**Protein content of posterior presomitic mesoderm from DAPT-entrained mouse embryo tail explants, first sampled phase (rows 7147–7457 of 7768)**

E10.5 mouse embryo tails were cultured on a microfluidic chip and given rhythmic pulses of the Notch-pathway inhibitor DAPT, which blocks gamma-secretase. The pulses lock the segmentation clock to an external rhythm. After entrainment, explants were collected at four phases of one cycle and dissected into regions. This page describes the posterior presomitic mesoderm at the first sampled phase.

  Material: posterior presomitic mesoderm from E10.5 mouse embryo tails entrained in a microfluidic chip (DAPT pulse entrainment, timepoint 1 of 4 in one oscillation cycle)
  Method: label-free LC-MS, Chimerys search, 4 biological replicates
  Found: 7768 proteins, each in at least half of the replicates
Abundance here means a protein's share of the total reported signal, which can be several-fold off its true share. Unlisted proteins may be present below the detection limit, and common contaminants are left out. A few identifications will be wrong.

| Rank | Gene | Protein name | Amount (ppm) |
| --- | --- | --- | --- |
| 7147 | Wdtc1 | WD and tetratricopeptide repeats protein 1 | 0.72 |
| 7148 | Arhgdib | Rho GDP-dissociation inhibitor 2 | 0.72 |
| 7149 | Sema5a | Semaphorin-5A | 0.72 |
| 7150 | Ltbp4 | Latent transforming growth factor beta binding protein 4 | 0.72 |
| 7151 | Abcd1 | ATP-binding cassette sub-family D member 1 | 0.72 |
| 7152 | Pstk | L-seryl-tRNA(Sec) kinase | 0.72 |
| 7153 | Dnajb5 | DnaJ (Hsp40) homolog, subfamily B, member 5, isoform CRA_a | 0.71 |
| 7154 | Hsbp1 | Heat shock factor-binding protein 1 | 0.71 |
| 7155 | Ndel1 | Nuclear distribution protein nudE-like 1 | 0.71 |
| 7156 | Hps6 | BLOC-2 complex member HPS6 | 0.71 |
| 7157 | Gtpbp6 | Putative GTP-binding protein 6 | 0.71 |
| 7158 | Cadm4 | Cell adhesion molecule 4 | 0.71 |
| 7159 | Ube2q2 | Ubiquitin-conjugating enzyme E2 Q2 | 0.71 |
| 7160 | Slc35e1 | Solute carrier family 35 member E1 | 0.71 |
| 7161 | Szt2 | KICSTOR complex protein SZT2 | 0.71 |
| 7162 | Mms22l | Protein MMS22-like | 0.7 |
| 7163 | Usp54 | Ubiquitin carboxyl-terminal hydrolase 54 | 0.7 |
| 7164 | Myo9a | Unconventional myosin-IXa | 0.7 |
| 7165 | Mllt6 | Myeloid/lymphoid or mixed-lineage leukemia | 0.7 |
| 7166 | Ccn1 | CCN family member 1 | 0.7 |
| 7167 | Myo10 | Unconventional myosin-X | 0.7 |
| 7168 | Atg14 | Beclin 1-associated autophagy-related key regulator | 0.7 |
| 7169 | Katnal1 | Katanin p60 ATPase-containing subunit A-like 1 | 0.7 |
| 7170 | Camkk2 | Calcium/calmodulin-dependent protein kinase kinase 2 | 0.7 |
| 7171 | 3110040N11Rik | Uncharacterized protein | 0.7 |
| 7172 | Ddx25 | ATP-dependent RNA helicase DDX25 | 0.69 |
| 7173 | Mtrr | Methionine synthase reductase | 0.69 |
| 7174 | Camk4 | Calcium/calmodulin-dependent protein kinase type IV | 0.69 |
| 7175 | Tmem9b | Putative uncharacterized protein | 0.69 |
| 7176 | Stard3nl | MLN64 N-terminal domain homolog | 0.69 |
| 7177 | Pusl1 | tRNA pseudouridine synthase-like 1 | 0.69 |
| 7178 | Zic5 | Zinc finger protein ZIC 5 | 0.69 |
| 7179 | Ndfip1 | NEDD4 family-interacting protein 1 | 0.69 |
| 7180 | Ufsp1 | Ufm1-specific protease 1 | 0.68 |
| 7181 | Nudt7 | Peroxisomal coenzyme A diphosphatase NUDT7 | 0.68 |
| 7182 | Bcl2 | Apoptosis regulator Bcl-2 | 0.68 |
| 7183 | Zkscan8 | Zinc finger protein with KRAB and SCAN domains 8 | 0.68 |
| 7184 | Dip2c | Disco-interacting protein 2 homolog C | 0.68 |
| 7185 | Ppm1m | Protein phosphatase 2C eta-2 | 0.68 |
| 7186 | Dysf | Dysferlin | 0.68 |
| 7187 | Tstd2 | Thiosulfate sulfurtransferase/rhodanese-like domain-containing protein 2 | 0.68 |
| 7188 | C2cd2 | C2 domain-containing protein 2 | 0.67 |
| 7189 | Znf263 | Zinc finger protein 263 | 0.67 |
| 7190 | Snx19 | Sorting nexin-19 | 0.67 |
| 7191 | Clstn2 | Calsyntenin-2 | 0.67 |
| 7192 | Igfbpl1 | Insulin-like growth factor-binding protein-like 1 | 0.67 |
| 7193 | Zfp747 | Zinc finger protein 747 | 0.67 |
| 7194 | Zfp746 | Zinc finger protein 746 | 0.67 |
| 7195 | Zcchc4 | rRNA N(6)-adenosine-methyltransferase ZCCHC4 | 0.67 |
| 7196 | Fancd2 | Fanconi anemia group D2 protein homolog | 0.67 |
| 7197 | Mthfd2l | Bifunctional methylenetetrahydrofolate dehydrogenase/cyclohydrolase 2, mitochondrial | 0.67 |
| 7198 | Def8 | Differentially expressed in FDCP 8, isoform CRA_c | 0.67 |
| 7199 | Itgb3bp | Centromere protein R | 0.66 |
| 7200 | Mcc | MCG4620, isoform CRA_b | 0.66 |
| 7201 | Cep112 | Centrosomal protein of 112 kDa | 0.66 |
| 7202 | Rnf128 | E3 ubiquitin-protein ligase RNF128 | 0.66 |
| 7203 | Hck | Tyrosine-protein kinase | 0.66 |
| 7204 | Selenok | Selenoprotein K | 0.66 |
| 7205 | Mtnap1 | Mitochondrial nucleoid-associated protein 1 | 0.66 |
| 7206 | Sac3d1 | SAC3 domain-containing protein 1 | 0.66 |
| 7207 | Tdrkh | Tdrkh protein | 0.66 |
| 7208 | Magee2 | Melanoma antigen, family E, 2 | 0.66 |
| 7209 | Atp9b | Phospholipid-transporting ATPase | 0.65 |
| 7210 | Nefm | Neurofilament 3, medium | 0.65 |
| 7211 | Nrk | Nik-related protein kinase | 0.65 |
| 7212 | Ash1l | Histone-lysine N-methyltransferase ASH1L | 0.65 |
| 7213 | Med9 | Mediator of RNA polymerase II transcription subunit 9 | 0.65 |
| 7214 | Abhd13 | Protein ABHD13 | 0.65 |
| 7215 | Gpn2 | GPN-loop GTPase 2 | 0.65 |
| 7216 | Rps6kc1 | Ribosomal protein S6 kinase delta-1 | 0.65 |
| 7217 | Wnk3 | Serine/threonine-protein kinase WNK3 | 0.64 |
| 7218 | Pot1b | Protection of telomeres 1B | 0.64 |
| 7219 | Arhgap42 | Rho GTPase-activating protein 42 | 0.64 |
| 7220 | B4galnt4 | N-acetyl-beta-glucosaminyl-glycoprotein 4-beta-N-acetylgalactosaminyltransferase 1 | 0.64 |
| 7221 | Zfp703 | Zeppo1 | 0.64 |
| 7222 | Fam234a | Protein FAM234A | 0.64 |
| 7223 | Fbxl14 | F-box/LRR-repeat protein 14 | 0.64 |
| 7224 | Borcs5 | BLOC-1-related complex subunit 5 | 0.64 |
| 7225 | Mboat7 | Membrane-bound acylglycerophosphatidylinositol O-acyltransferase MBOAT7 | 0.64 |
| 7226 | Depdc5 | GATOR1 complex protein DEPDC5 | 0.64 |
| 7227 | B3gnt7 | UDP-GlcNAc:betaGal beta-1,3-N-acetylglucosaminyltransferase 7 | 0.64 |
| 7228 | Znhit1 | Zinc finger HIT domain-containing protein 1 | 0.64 |
| 7229 | Gdpgp1 | GDP-D-glucose phosphorylase 1 | 0.64 |
| 7230 | B4galt4 | Beta-1,4-galactosyltransferase 4 | 0.63 |
| 7231 | Lats2 | Serine/threonine-protein kinase LATS2 | 0.63 |
| 7232 | Mcm9 | DNA helicase MCM9 | 0.63 |
| 7233 | Csnk1g3 | Casein kinase I isoform gamma-3 | 0.63 |
| 7234 | Srl | Sarcalumenin | 0.63 |
| 7235 | Ggcx | Gamma-glutamyl carboxylase | 0.63 |
| 7236 | Q8C4P0 | Uncharacterized protein KIAA1958 homolog | 0.63 |
| 7237 | Dcaf4 | DDB1 and CUL4-associated factor 4 | 0.63 |
| 7238 | Slc9a6 | Sodium/hydrogen exchanger 6 | 0.62 |
| 7239 | Dap | Death-associated protein 1 | 0.62 |
| 7240 | Cby1 | Protein chibby homolog 1 | 0.62 |
| 7241 | Ska1 | SKA complex subunit 1 | 0.62 |
| 7242 | Dusp6 | Dual specificity protein phosphatase | 0.62 |
| 7243 | Zc3h10 | Zinc finger CCCH domain-containing protein 10 | 0.62 |
| 7244 | Mindy4 | Probable ubiquitin carboxyl-terminal hydrolase MINDY-4 | 0.62 |
| 7245 | Nfib | Nuclear factor 1 B-type | 0.61 |
| 7246 | Cstpp1 | Centriolar satellite-associated tubulin polyglutamylase complex regulator 1 | 0.61 |
| 7247 | Itpkc | Inositol-trisphosphate 3-kinase C | 0.61 |
| 7248 | Gfra3 | GDNF family receptor alpha-3 | 0.61 |
| 7249 | Psmb8 | Proteasome subunit beta type | 0.61 |
| 7250 | Nsg1 | Neuronal vesicle trafficking-associated protein 1 | 0.61 |
| 7251 | Sclt1 | Sodium channel and clathrin linker 1 | 0.61 |
| 7252 | Cdk19 | Cdc2l6 protein | 0.61 |
| 7253 | Mysm1 | Deubiquitinase MYSM1 | 0.61 |
| 7254 | Rnaseh1 | Ribonuclease H1 | 0.61 |
| 7255 | Pot1 | Protection of telomeres protein 1 | 0.61 |
| 7256 | Galns | N-acetylgalactosamine-6-sulfatase | 0.61 |
| 7257 | Olfm2 | Noelin-2 | 0.6 |
| 7258 | Ano8 | Anoctamin | 0.6 |
| 7259 | Ralgapa2 | Ral GTPase-activating protein subunit alpha-2 | 0.6 |
| 7260 | Zdhhc3 | Palmitoyltransferase ZDHHC3 | 0.6 |
| 7261 | Mtrf1 | Putative uncharacterized protein | 0.6 |
| 7262 | Sirt7 | NAD-dependent protein deacetylase sirtuin-7 | 0.6 |
| 7263 | Inpp5a | Inositol polyphosphate-5-phosphatase A | 0.6 |
| 7264 | Thap4 | Peroxynitrite isomerase THAP4 | 0.6 |
| 7265 | Mrm1 | rRNA methyltransferase 1, mitochondrial | 0.6 |
| 7266 | Mtx3 | Metaxin 3 | 0.6 |
| 7267 | Spry2 | Sprouty homolog 2 (Drosophila) | 0.6 |
| 7268 | Ube2j2 | Ubiquitin-conjugating enzyme E2 J2 | 0.6 |
| 7269 | Acp3 | Prostatic acid phosphatase | 0.59 |
| 7270 | Cep164 | Centrosomal protein of 164 kDa | 0.59 |
| 7271 | Simc1 | SUMO-interacting motif-containing protein 1 | 0.59 |
| 7272 | Trappc14 | Trafficking protein particle complex subunit 14 | 0.59 |
| 7273 | Gtf2h5 | General transcription factor IIH subunit 5 | 0.59 |
| 7274 | Bahd1 | Bromo adjacent homology domain-containing 1 protein | 0.59 |
| 7275 | Zfp748 | MKIAA4236 protein | 0.59 |
| 7276 | Sfxn5 | Sideroflexin-5 | 0.59 |
| 7277 | Cox7b | Cytochrome c oxidase subunit 7B, mitochondrial | 0.59 |
| 7278 | Pigh | Phosphatidylinositol N-acetylglucosaminyltransferase subunit H | 0.59 |
| 7279 | Znf276 | Zinc finger protein 276 | 0.59 |
| 7280 | Myl6b | Myosin light chain 6B | 0.58 |
| 7281 | Tgm2 | Protein-glutamine gamma-glutamyltransferase 2 | 0.58 |
| 7282 | Galnt4 | Polypeptide N-acetylgalactosaminyltransferase 4 | 0.58 |
| 7283 | Tube1 | Tubulin epsilon chain | 0.58 |
| 7284 | Prr36 | Proline-rich 36 | 0.58 |
| 7285 | Cenpt | Centromere protein T | 0.57 |
| 7286 | Rab13 | Ras-related protein Rab-13 | 0.57 |
| 7287 | Bltp2 | Bridge-like lipid transfer protein family member 2 | 0.57 |
| 7288 | Ap1s3 | AP-1 complex subunit sigma-3 | 0.57 |
| 7289 | Bcl7b | B-cell CLL/lymphoma 7 protein family member B | 0.57 |
| 7290 | Armc5 | Armadillo repeat-containing protein 5 | 0.57 |
| 7291 | Pros1 | Vitamin K-dependent protein S | 0.57 |
| 7292 | Eef2k | Eukaryotic elongation factor 2 kinase | 0.57 |
| 7293 | Sppl2b | Signal peptide peptidase-like 2B | 0.57 |
| 7294 | Susd5 | Sushi domain containing 5 | 0.57 |
| 7295 | Bbs7 | Bardet-Biedl syndrome 7 protein homolog | 0.56 |
| 7296 | Epb41l1 | Band 4.1-like protein 1 | 0.56 |
| 7297 | Hcfc2 | Host cell factor 2 | 0.56 |
| 7298 | B9d1 | B9 domain-containing protein 1 | 0.56 |
| 7299 | Ppm1k | Protein phosphatase 1K (PP2C domain containing) | 0.56 |
| 7300 | Znf496 | Zinc finger protein 496 | 0.56 |
| 7301 | Znf507 | Zinc finger protein 507 | 0.56 |
| 7302 | Mif4gd | MIF4G domain-containing protein | 0.56 |
| 7303 | Trim16 | Tripartite motif-containing protein 16 | 0.56 |
| 7304 | Gpr180 | Integral membrane protein GPR180 | 0.55 |
| 7305 | Itgb8 | Integrin beta-8 | 0.55 |
| 7306 | Gstt3 | Glutathione S-transferase theta-3 | 0.55 |
| 7307 | Tstd3 | Thiosulfate sulfurtransferase/rhodanese-like domain-containing protein 3 | 0.55 |
| 7308 | Txlnb | Beta-taxilin | 0.55 |
| 7309 | Sft2d2 | Vesicle transport protein SFT2B | 0.55 |
| 7310 | Snx8 | Sorting nexin-8 | 0.55 |
| 7311 | Maco1 | Macoilin | 0.55 |
| 7312 | Copz2 | Coatomer subunit zeta-2 | 0.55 |
| 7313 | Dync2i1 | Cytoplasmic dynein 2 intermediate chain 1 | 0.55 |
| 7314 | Mterf1a | Transcription termination factor 1a, mitochondrial | 0.55 |
| 7315 | Slc27a1 | Long-chain fatty acid transport protein 1 | 0.55 |
| 7316 | Tmem47 | Transmembrane protein 47 | 0.54 |
| 7317 | Gapdhs | Glyceraldehyde-3-phosphate dehydrogenase, testis-specific | 0.54 |
| 7318 | Lipt1 | Lipoyl amidotransferase LIPT1, mitochondrial | 0.54 |
| 7319 | Pacc1 | Putative uncharacterized protein | 0.54 |
| 7320 | Q9D9H8 | Mitochondrial protein C2orf69 homolog | 0.54 |
| 7321 | Tead3 | Tead3 protein | 0.54 |
| 7322 | Pof1b | Protein POF1B | 0.54 |
| 7323 | Tmem160 | Transmembrane protein 160 | 0.54 |
| 7324 | Efr3a | Protein EFR3 homolog A | 0.54 |
| 7325 | Mthfsl | 5-formyltetrahydrofolate cyclo-ligase | 0.54 |
| 7326 | Tmbim6 | Bax inhibitor 1 | 0.53 |
| 7327 | Dhdh | Dhdh protein | 0.53 |
| 7328 | Ppm1d | Putative uncharacterized protein | 0.53 |
| 7329 | Pcgf5 | Polycomb group RING finger protein 5 | 0.53 |
| 7330 | Cldn12 | Claudin-12 | 0.53 |
| 7331 | Camkv | CaM kinase-like vesicle-associated protein | 0.53 |
| 7332 | Uvssa | UV-stimulated scaffold protein A | 0.53 |
| 7333 | Zfp317 | Zinc finger protein 317 | 0.53 |
| 7334 | Ntn1 | Netrin-1 | 0.53 |
| 7335 | Stab1 | Stabilin-1 | 0.53 |
| 7336 | Fam111a | Serine protease FAM111A | 0.53 |
| 7337 | Capn15 | Calpain-15 | 0.53 |
| 7338 | OTTMUSCASG00059419 | Peroxisome assembly protein 12 | 0.52 |
| 7339 | Axin1 | Axin-1 | 0.52 |
| 7340 | Znf12 | Zinc finger protein 12 | 0.52 |
| 7341 | B4galt5 | Beta-1,4-galactosyltransferase 5 | 0.52 |
| 7342 | Tpk1 | Thiamine pyrophosphokinase 1 | 0.52 |
| 7343 | Lmx1b | LIM homeobox transcription factor 1-beta | 0.52 |
| 7344 | Ggnbp2 | Gametogenetin-binding protein 2 | 0.52 |
| 7345 | Fam89b | Leucine repeat adapter protein 25 | 0.52 |
| 7346 | Rpain | RPA interacting protein alpha | 0.52 |
| 7347 | Abtb2 | Putative uncharacterized protein | 0.52 |
| 7348 | Rap2a | Ras-related protein Rap-2a | 0.51 |
| 7349 | Armc7 | Armadillo repeat-containing protein 7 | 0.51 |
| 7350 | Tecpr1 | Tectonin beta-propeller repeat-containing protein 1 | 0.51 |
| 7351 | Decr2 | Putative uncharacterized protein | 0.51 |
| 7352 | Lbh | Protein LBH | 0.51 |
| 7353 | Hivep1 | Zinc finger protein 40 | 0.51 |
| 7354 | Sc5d | Lathosterol oxidase | 0.51 |
| 7355 | Zhx2 | Zinc fingers and homeoboxes protein 2 | 0.51 |
| 7356 | Apbb2 | Amyloid beta precursor protein binding family B member 2 | 0.51 |
| 7357 | Col13a1 | Collagen alpha-1(XIII) chain | 0.51 |
| 7358 | Trappc10 | Trafficking protein particle complex subunit 10 | 0.51 |
| 7359 | Frs2 | Fibroblast growth factor receptor substrate 2 | 0.51 |
| 7360 | Trim11 | E3 ubiquitin-protein ligase TRIM11 | 0.51 |
| 7361 | Gna12 | Guanine nucleotide-binding protein subunit alpha-12 | 0.51 |
| 7362 | 2900026A02Rik | RIKEN cDNA 2900026A02 gene | 0.51 |
| 7363 | Tll2 | Tolloid-like protein 2 | 0.5 |
| 7364 | Gprasp2 | G-protein coupled receptor-associated sorting protein 2 | 0.5 |
| 7365 | Casd1 | N-acetylneuraminate (7)9-O-acetyltransferase | 0.5 |
| 7366 | Cers4 | Ceramide synthase 4 | 0.5 |
| 7367 | Hyls1 | Hydrolethalus syndrome protein 1 homolog | 0.5 |
| 7368 | Foxo1 | Forkhead box protein O1 | 0.5 |
| 7369 | Tceal3 | Transcription elongation factor A protein-like 3 | 0.5 |
| 7370 | Mks1 | FABB proteome-like protein | 0.5 |
| 7371 | Plcl2 | Inactive phospholipase C-like protein 2 | 0.49 |
| 7372 | Cdr2 | Cerebellar degeneration-related protein 2 | 0.49 |
| 7373 | Fam234b | RIKEN cDNA 8430419L09 | 0.49 |
| 7374 | Sgo2a | Shugoshin 2A | 0.49 |
| 7375 | Nr3c1 | Glucocorticoid receptor | 0.49 |
| 7376 | Zfyve27 | Protrudin | 0.49 |
| 7377 | Mplkip | M-phase-specific PLK1-interacting protein | 0.49 |
| 7378 | Plek | Putative uncharacterized protein | 0.49 |
| 7379 | Atp1b2 | Sodium/potassium-transporting ATPase subunit beta | 0.49 |
| 7380 | Lysmd1 | LysM, putative peptidoglycan-binding, domain containing 1 | 0.48 |
| 7381 | Platr25 | C2H2-type domain-containing protein | 0.48 |
| 7382 | Gcnt2 | Beta-1,6-N-acetylglucosaminyltransferase A | 0.48 |
| 7383 | Pheta1 | Sesquipedalian-1 | 0.48 |
| 7384 | Plcxd3 | Phosphatidylinositol-specific phospholipase C, X domain containing 3 | 0.48 |
| 7385 | Itgb1bp1 | Integrin beta-1-binding protein 1 | 0.47 |
| 7386 | Fam120b | Constitutive coactivator of peroxisome proliferator-activated receptor gamma | 0.47 |
| 7387 | Wdr44 | WD repeat-containing protein 44 | 0.47 |
| 7388 | Plekha8 | Pleckstrin homology domain-containing family A member 8 | 0.47 |
| 7389 | Ripk4 | Receptor-interacting serine/threonine-protein kinase 4 | 0.47 |
| 7390 | Tns1 | Tensin-1 | 0.47 |
| 7391 | Sh3bp2 | SH3 domain-binding protein 2 | 0.47 |
| 7392 | Chl1 | Neural cell adhesion molecule L1-like protein | 0.46 |
| 7393 | Zfp933 | Zinc finger protein 933 | 0.46 |
| 7394 | Efs | Embryonal Fyn-associated substrate | 0.46 |
| 7395 | Rdh10 | Retinol dehydrogenase 10 | 0.46 |
| 7396 | Tuft1 | Putative uncharacterized protein | 0.46 |
| 7397 | Rfx5 | DNA-binding protein Rfx5 | 0.46 |
| 7398 | Hint3 | Adenosine 5'-monophosphoramidase HINT3 | 0.46 |
| 7399 | Adamts12 | A disintegrin and metalloproteinase with thrombospondin motifs 12 | 0.46 |
| 7400 | Mmadhc | Cobalamin trafficking protein CblD | 0.46 |
| 7401 | Met | Hepatocyte growth factor receptor | 0.46 |
| 7402 | Mettl25 | Methyltransferase-like protein 25 | 0.45 |
| 7403 | Dmac2 | Distal membrane-arm assembly complex protein 2 | 0.45 |
| 7404 | Airim | AFG2-interacting ribosome maturation factor | 0.45 |
| 7405 | Gm14401 | Predicted gene 14401 | 0.45 |
| 7406 | Asxl2 | Asxl2 protein | 0.45 |
| 7407 | Tet3 | Methylcytosine dioxygenase TET3 | 0.45 |
| 7408 | Serinc3 | Putative uncharacterized protein | 0.45 |
| 7409 | AU041133 | Expressed sequence AU041133 | 0.45 |
| 7410 | Ift57 | Intraflagellar transport 57 homolog (Chlamydomonas) | 0.45 |
| 7411 | Bche | Cholinesterase | 0.45 |
| 7412 | Abhd5 | 1-acylglycerol-3-phosphate O-acyltransferase ABHD5 | 0.45 |
| 7413 | Gramd1a | Protein Aster-A | 0.45 |
| 7414 | Mrnip | MRN complex-interacting protein | 0.45 |
| 7415 | Cttnbp2 | Cortactin-binding protein 2 | 0.44 |
| 7416 | Pwwp3b | PWWP domain-containing DNA repair factor 3B | 0.44 |
| 7417 | Cisd3 | Cisd3 protein | 0.44 |
| 7418 | Rtel1 | Regulator of telomere elongation helicase 1 | 0.44 |
| 7419 | Fam8a1 | Family with sequence similarity 8, member A1 | 0.44 |
| 7420 | Ifitm3 | Interferon-induced transmembrane protein 3 | 0.44 |
| 7421 | Zbtb17 | Zinc finger and BTB domain containing 17 | 0.44 |
| 7422 | Hdac8 | Histone deacetylase 8 | 0.44 |
| 7423 | Tnks | Poly [ADP-ribose] polymerase tankyrase-1 | 0.43 |
| 7424 | Znf654 | Zinc finger protein 654 | 0.43 |
| 7425 | Megf8 | Multiple epidermal growth factor-like domains protein 8 | 0.43 |
| 7426 | St7 | Suppressor of tumorigenicity 7 protein | 0.43 |
| 7427 | Agpat2 | 1-acyl-sn-glycerol-3-phosphate acyltransferase beta | 0.43 |
| 7428 | Zfp65 | Zfp71-rs1 protein | 0.43 |
| 7429 | Atp23 | Mitochondrial inner membrane protease ATP23 | 0.43 |
| 7430 | Etfrf1 | Electron transfer flavoprotein regulatory factor 1 | 0.43 |
| 7431 | Cdc25a | M-phase inducer phosphatase 1 | 0.43 |
| 7432 | Tgfbrap1 | Transforming growth factor-beta receptor-associated protein 1 | 0.43 |
| 7433 | Gstm7 | Gstm7 protein | 0.43 |
| 7434 | Garre1 | DUF4745 domain-containing protein | 0.43 |
| 7435 | Rest | RE1-silencing transcription factor | 0.43 |
| 7436 | Nkd1 | Protein naked cuticle homolog 1 | 0.42 |
| 7437 | Zfp467 | Zinc finger protein 467 | 0.42 |
| 7438 | Ddx19b | DEAD (Asp-Glu-Ala-Asp) box polypeptide 19b | 0.42 |
| 7439 | Prelid1 | PRELI domain-containing protein 1, mitochondrial | 0.42 |
| 7440 | Rccd1 | RCC1 domain-containing protein 1 | 0.42 |
| 7441 | Net1 | Neuroepithelial cell-transforming gene 1 protein | 0.42 |
| 7442 | Haghl | Hydroxyacylglutathione hydrolase-like protein | 0.42 |
| 7443 | Pcdh18 | Protocadherin 18 | 0.42 |
| 7444 | St3gal6 | Type 2 lactosamine alpha-2,3-sialyltransferase | 0.42 |
| 7445 | Plgrkt | Plasminogen receptor (KT) | 0.42 |
| 7446 | Cenpm | Centromere protein M | 0.41 |
| 7447 | Ccdc71l | Coiled-coil domain-containing 71-like | 0.41 |
| 7448 | Dolk | Dolichol kinase | 0.41 |
| 7449 | Sptb | Spectrin beta chain | 0.41 |
| 7450 | Cyfip2 | Cytoplasmic FMR1-interacting protein 2 | 0.41 |
| 7451 | Nfatc1 | Nuclear factor of activated T-cells c1 isoform IA-IXL | 0.41 |
| 7452 | Chsy1 | Chondroitin sulfate synthase 1 | 0.41 |
| 7453 | Mblac1 | Metallo-beta-lactamase domain-containing protein 1 | 0.41 |
| 7454 | Fgfr1op2 | FGFR1 oncogene partner 2 homolog | 0.41 |
| 7455 | Znrf1 | E3 ubiquitin-protein ligase ZNRF1 | 0.41 |
| 7456 | Pfkfb4 | 6-phosphofructo-2-kinase/fructose-2,6-bisphosphatase 4 | 0.41 |
| 7457 | Atrnl1 | Attractin-like protein 1 | 0.4 |